== Protein ECM25 (ECM25) in Saccharomyces cerevisiae [P32525] ==

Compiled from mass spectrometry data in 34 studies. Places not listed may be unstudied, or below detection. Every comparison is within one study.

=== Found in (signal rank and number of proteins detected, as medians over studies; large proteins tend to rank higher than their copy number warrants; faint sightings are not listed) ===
  cultured cells | #2100 of 3800 (28 studies, middle half 1800 to 2500)

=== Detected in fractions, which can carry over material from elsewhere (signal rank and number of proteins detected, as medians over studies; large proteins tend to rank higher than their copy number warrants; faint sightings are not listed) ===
  cultured cells, 24,000 g pellet | #700 of 3400 (1 study)
  cultured cells, 78,000 g pellet | #820 of 2800 (1 study)
  cultured cells, mitochondria | #1100 of 4100 (1 study)

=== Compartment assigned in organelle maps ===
  cytosol | yeast cells

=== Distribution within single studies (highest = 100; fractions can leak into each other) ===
  fractions of cultured cells: 30 kDa filter retentate 100, 50 kDa filter retentate 79, 100 kDa filter retentate 38
  fractions of cultured cells: 24,000 g pellet 100, 78,000 g pellet 61, 12,000 g pellet 59, 6,000 g pellet 33, down to 3,000 g pellet 11

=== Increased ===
  Hsf1 depletion with Msn2/Msn4 deletion vs control strain, at 42 °C for 30 min, in Saccharomyces cerevisiae anchor-away strain cells: 1.6× (n=3)

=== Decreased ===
  46 °C for 30 min vs 25 °C, in soluble fraction of Saccharomyces cerevisiae cultures: quantified only in 25 °C (n=3)
  desiccated and rehydrated soluble fraction vs total lysate, in clarified lysate of Saccharomyces cerevisiae BY4742 cells from log-phase culture: 1.7× (n=3)

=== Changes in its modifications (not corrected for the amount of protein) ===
  S404 phosphorylation (P32525): rapamycin for 1 h vs untreated, in npr1 deletion cells, in Saccharomyces cerevisiae cells grown in synthetic dextrose complete medium: 1.6× lower (n=3)
  S404 phosphorylation (P32525): nitrogen starvation vs exponential growth, wild type, in Saccharomyces cerevisiae wild-type cells grown in synthetic dextrose complete medium: 1.9× lower (n=6)
  S411 phosphorylation (P32525): nitrogen starvation vs exponential growth, wild type, in Saccharomyces cerevisiae wild-type cells grown in synthetic dextrose complete medium: 2.3× higher (n=6)
  S435 phosphorylation (P32525): rim15 deletion vs wild type, both treated with rapamycin for 1 h, in Saccharomyces cerevisiae cells grown in synthetic dextrose complete medium: 3.2× lower (n=3)
  S435 phosphorylation (P32525): starvation vs exponential growth, in Saccharomyces cerevisiae BY4741 cells: 6.5× lower (n=2)
  S436 phosphorylation (P32525): 8 days of starvation vs exponential growth, both untreated, in Saccharomyces cerevisiae cells grown in SD medium: 6.1× lower (n=3)
  S436 phosphorylation (P32525): starvation vs exponential growth, in Saccharomyces cerevisiae BY4741 cells: 9.5× lower (n=2)
  S438 phosphorylation (P32525): nitrogen starvation vs exponential growth, wild type, in Saccharomyces cerevisiae wild-type cells grown in synthetic dextrose complete medium: 2.1× lower (n=6)
  T410 phosphorylation (P32525): nitrogen starvation vs exponential growth, wild type, in Saccharomyces cerevisiae wild-type cells grown in synthetic dextrose complete medium: 1.5× higher (n=6)
  T410 phosphorylation (P32525): starvation vs exponential growth, in Saccharomyces cerevisiae BY4741 cells: 13× lower (n=2)
  T415 phosphorylation (P32525): nitrogen starvation vs exponential growth, wild type, in Saccharomyces cerevisiae wild-type cells grown in synthetic dextrose complete medium: 2.9× lower (n=6)
  T422 phosphorylation (P32525): nitrogen starvation vs exponential growth, wild type, in Saccharomyces cerevisiae wild-type cells grown in synthetic dextrose complete medium: 2× lower (n=6)